## Acbp8 (LD35087p), Drosophila melanogaster

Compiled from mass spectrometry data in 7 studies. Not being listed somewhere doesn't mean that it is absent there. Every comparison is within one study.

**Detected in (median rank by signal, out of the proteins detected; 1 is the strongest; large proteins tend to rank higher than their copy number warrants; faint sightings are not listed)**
  prepupa  rank 590 of 6900 (1 study)
  head  rank 1800 of 5800 (2 studies, 210 to 3300)
  testis  rank 1900 of 5700 (1 study)
  S2R+ cells  rank 2100 of 4200 (1 study)

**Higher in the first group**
  P. entomophila infection (6 h) vs uninfected, in dissected guts of adult male Drosophila melanogaster: 1.6x (n=5)
  P. entomophila infection (16 h) vs uninfected, in dissected guts of adult female Drosophila melanogaster: 2.1x (n=5)
  salm knockdown vs wild type, in indirect flight muscles of adult Drosophila melanogaster: 1.6x (n=2)